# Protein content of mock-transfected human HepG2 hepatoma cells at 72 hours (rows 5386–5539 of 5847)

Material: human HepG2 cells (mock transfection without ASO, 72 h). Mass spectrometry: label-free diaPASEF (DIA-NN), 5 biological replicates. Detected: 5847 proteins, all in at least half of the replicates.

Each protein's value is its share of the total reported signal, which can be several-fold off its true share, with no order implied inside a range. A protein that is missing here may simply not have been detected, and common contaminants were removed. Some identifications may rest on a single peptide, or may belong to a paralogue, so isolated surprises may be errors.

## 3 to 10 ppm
Gene name	Name
ABCG2	Broad substrate specificity ATP-binding cassette transporter ABCG2
AFTPH	Aftiphilin
AGAP1	Arf-GAP with GTPase, ANK repeat and PH domain-containing protein 1
AKAP7	A-kinase anchor protein 7 isoform gamma
AKT1	RAC-alpha serine/threonine-protein kinase
AKT2	RAC-beta serine/threonine-protein kinase
AKTIP	AKT-interacting protein
ALKBH6	Probable RNA/DNA demethylase ALKBH6
ANKRD16	Ankyrin repeat domain-containing protein 16
ANKRD40	Ankyrin repeat domain-containing protein 40
APOBEC3B	DNA dC->dU-editing enzyme APOBEC-3B
ARHGAP27	Rho GTPase-activating protein 27
ARID4A	AT-rich interactive domain-containing protein 4A
ARR3	Arrestin-C
ATF2	Cyclic AMP-dependent transcription factor ATF-2
ATG2A	Autophagy-related protein 2 homolog A
BAZ2A	Bromodomain adjacent to zinc finger domain protein 2A
BCAR1	Breast cancer anti-estrogen resistance protein 1
BTN2A1	Butyrophilin subfamily 2 member A1
C5orf24	UPF0461 protein C5orf24
CACUL1	CDK2-associated and cullin domain-containing protein 1
CCNB1	G2/mitotic-specific cyclin-B1
CDC37L1	Hsp90 co-chaperone Cdc37-like 1
CDH1	Cadherin-1
CDYL	Chromodomain Y-like protein
CFAP410	Cilia- and flagella-associated protein 410
CGNL1	Cingulin-like protein 1
CHAC2	Glutathione-specific gamma-glutamylcyclotransferase 2
CMIP	C-Maf-inducing protein
CPQ	Carboxypeptidase Q
CSNK2A3	Casein kinase II subunit alpha 3
CTDNEP1	CTD nuclear envelope phosphatase 1
CTU1	Cytoplasmic tRNA 2-thiolation protein 1
CYB5R4	Cytochrome b5 reductase 4
DAAM2	Disheveled-associated activator of morphogenesis 2
DCP1B	mRNA-decapping enzyme 1B
DDX59	Probable ATP-dependent RNA helicase DDX59
DNAAF10	Dynein axonemal assembly factor 10
DNAJC16	DnaJ homolog subfamily C member 16
DSC2	Desmocollin-2
DYNLT3	Dynein light chain Tctex-type 3
EP400	E1A-binding protein p400
ERBB2	Receptor tyrosine-protein kinase erbB-2
EXD2	Exonuclease 3'-5' domain-containing protein 2
EXOG	Nuclease EXOG, mitochondrial
EZH2	Histone-lysine N-methyltransferase EZH2
FAIM	Fas apoptotic inhibitory molecule 1
FBXL15	F-box/LRR-repeat protein 15
FBXW11	F-box/WD repeat-containing protein 11
FCHO2	F-BAR domain only protein 2
FLCN	Folliculin
FOXP4	Forkhead box protein P4
FUT8	Alpha-(1,6)-fucosyltransferase
GBP1	Guanylate-binding protein 1
GNB1L	Guanine nucleotide-binding protein subunit beta-like protein 1
GSE1	Genetic suppressor element 1
HAUS3	HAUS augmin-like complex subunit 3
HDAC4	Histone deacetylase 4
HIRA	Protein HIRA
HMGXB4	HMG domain-containing protein 4
INO80	Chromatin-remodeling ATPase INO80
INO80C	INO80 complex subunit C
ISG20L2	Interferon-stimulated 20 kDa exonuclease-like 2
JUND	Transcription factor JunD
KCMF1	E3 ubiquitin-protein ligase KCMF1
KIAA1143	Uncharacterized protein KIAA1143
KIAA1217	Sickle tail protein homolog
KIAA1671	Uncharacterized protein KIAA1671
KIF23	Kinesin-like protein KIF23
LENG1	Leukocyte receptor cluster member 1
LHPP	Phospholysine phosphohistidine inorganic pyrophosphate phosphatase
LIMK2	LIM domain kinase 2
LONP2	Lon protease homolog 2, peroxisomal
MAP2K7	Dual specificity mitogen-activated protein kinase kinase 7
MAP7D1	MAP7 domain-containing protein 1
MAPT	Microtubule-associated protein tau
MED18	Mediator of RNA polymerase II transcription subunit 18
METTL15	12S rRNA N(4)-cytidine methyltransferase METTL15
MFSD10	Major facilitator superfamily domain-containing protein 10
MGA	MAX gene-associated protein
MIB1	E3 ubiquitin-protein ligase MIB1
MLKL	Mixed lineage kinase domain-like protein
MLST8	Target of rapamycin complex subunit LST8
MTMR9	Myotubularin-related protein 9
NAT14	Probable N-acetyltransferase 14
NCOA2	Nuclear receptor coactivator 2
NLRX1	NLR family member X1
NSL1	Kinetochore-associated protein NSL1 homolog
NUDT2	Bis(5'-nucleosyl)-tetraphosphatase [asymmetrical]
NUP42	Nucleoporin NUP42
NVL	Nuclear valosin-containing protein-like
NXT1	NTF2-related export protein 1
PINX1	PIN2/TERF1-interacting telomerase inhibitor 1
PIP5K1A	Phosphatidylinositol 4-phosphate 5-kinase type-1 alpha
PLCB1	1-phosphatidylinositol 4,5-bisphosphate phosphodiesterase beta-1
PMM1	Phosphomannomutase 1
POMK	Protein O-mannose kinase
POP5	Ribonuclease P/MRP protein subunit POP5
PPP1R11	E3 ubiquitin-protein ligase PPP1R11
PPTC7	Protein phosphatase PTC7 homolog
PRKAA2	5'-AMP-activated protein kinase catalytic subunit alpha-2
PRKACB	cAMP-dependent protein kinase catalytic subunit beta
PRMT7	Protein arginine N-methyltransferase 7
PRSS8	Prostasin
PSMB10	Proteasome subunit beta type-10
PSMG4	Proteasome assembly chaperone 4
PTDSS2	Phosphatidylserine synthase 2
RBMXL1	RNA binding motif protein, X-linked-like-1
RCOR2	REST corepressor 2
RFXAP	Regulatory factor X-associated protein
RPUSD4	Pseudouridylate synthase RPUSD4, mitochondrial
RXRG	Retinoic acid receptor RXR-gamma
SCRN3	Secernin-3
SEC14L1	SEC14-like protein 1
SERPINI1	Neuroserpin
SLAIN2	SLAIN motif-containing protein 2
SLC25A15	Mitochondrial ornithine transporter 1
SLC25A32	Solute carrier family 25 member 32
SLC30A6	Zinc transporter 6
SLC35A3	UDP-N-acetylglucosamine transporter
SLC9A6	Sodium/hydrogen exchanger 6
SMG6	Telomerase-binding protein EST1A
SNAPC4	snRNA-activating protein complex subunit 4
SPEN	Msx2-interacting protein
STAP2	Signal-transducing adaptor protein 2
STAT6	Signal transducer and activator of transcription 6
SURF6	Surfeit locus protein 6
TAF1	Transcription initiation factor TFIID subunit 1
TAF1C	TATA box-binding protein-associated factor RNA polymerase I subunit C
TASOR2	Protein TASOR 2
TBL1X	F-box-like/WD repeat-containing protein TBL1X
TFPT	TCF3 fusion partner
TGFBRAP1	Transforming growth factor-beta receptor-associated protein 1
TIMM23B	Mitochondrial import inner membrane translocase subunit Tim23B
TMCO1	Calcium load-activated calcium channel
TOP3A	DNA topoisomerase 3-alpha
TRAPPC12	Trafficking protein particle complex subunit 12
TWNK	Twinkle mtDNA helicase
TYMS	Thymidylate synthase
TYSND1	Peroxisomal leader peptide-processing protease
UACA	Uveal autoantigen with coiled-coil domains and ankyrin repeats
UIMC1	BRCA1-A complex subunit RAP80
USE1	Vesicle transport protein USE1
USP22	Ubiquitin carboxyl-terminal hydrolase 22
USP40	Ubiquitin carboxyl-terminal hydrolase 40
VEZT	Vezatin
VRK3	Serine/threonine-protein kinase VRK3
VWA1	von Willebrand factor A domain-containing protein 1
WDR44	WD repeat-containing protein 44
ZMYND11	Zinc finger MYND domain-containing protein 11
ZNF428	Zinc finger protein 428
ZNF593	Zinc finger protein 593
ZNF687	Zinc finger protein 687
ZNHIT6	Box C/D snoRNA protein 1